**MGAL_10B025907 (Large ribosomal subunit protein eL21), Mytilus galloprovincialis**

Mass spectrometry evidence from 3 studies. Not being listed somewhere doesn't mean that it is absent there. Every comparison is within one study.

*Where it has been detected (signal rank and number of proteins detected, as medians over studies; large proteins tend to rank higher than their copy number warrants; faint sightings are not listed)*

- oocytes	#830 of 2700 (1 study)
- gill	#1000 of 3600 (1 study)
- hemocytes	#700 of 1100 (1 study)